# Candida albicans ATP-dependent RNA helicase DED1 (DED1)

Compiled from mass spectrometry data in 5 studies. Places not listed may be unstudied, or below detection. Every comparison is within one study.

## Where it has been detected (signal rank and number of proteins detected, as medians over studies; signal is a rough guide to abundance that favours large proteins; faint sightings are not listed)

cultured cells; #300 of 3600 (3 studies, 210 to 500)
bone marrow-derived macrophages (Mus musculus with Candida albicans); #1300 of 9300 (1 study)

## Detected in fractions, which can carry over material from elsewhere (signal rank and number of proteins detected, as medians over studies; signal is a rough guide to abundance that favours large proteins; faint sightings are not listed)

cultured cells, mitochondria; #200 of 2000 (1 study)

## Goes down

Candida albicans SC5314 cells | YNB-NAG vs YNB minimal medium | 1.5-fold (n=4)
Candida albicans SC5314 cells | Lee medium vs YNB minimal medium | 2.4-fold (n=4)